## 30S ribosomal protein S6 (rpsF) in Rhizobium favelukesii [W6REH1]

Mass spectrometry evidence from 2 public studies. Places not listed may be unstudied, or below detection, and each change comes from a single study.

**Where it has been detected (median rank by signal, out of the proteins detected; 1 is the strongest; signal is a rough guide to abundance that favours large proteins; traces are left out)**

cultured cells | #150 of 3300 (1 study)

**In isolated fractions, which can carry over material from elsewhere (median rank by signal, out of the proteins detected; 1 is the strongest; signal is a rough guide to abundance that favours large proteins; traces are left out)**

cultured cells, membranes | #80 of 2800 (1 study)
cultured cells, cytosol | #120 of 1800 (1 study)